Title: Glycine max EF-hand domain-containing protein (GLYMA_05G245600)

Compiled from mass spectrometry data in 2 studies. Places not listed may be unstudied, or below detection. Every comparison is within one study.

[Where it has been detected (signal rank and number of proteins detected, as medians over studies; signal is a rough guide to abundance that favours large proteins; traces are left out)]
- alternative protein food — rank 380 of 4300 (1 study)
- tempeh (microbial community with Glycine max) — rank 400 of 1100 (1 study)
- tofu — rank 910 of 1300 (1 study)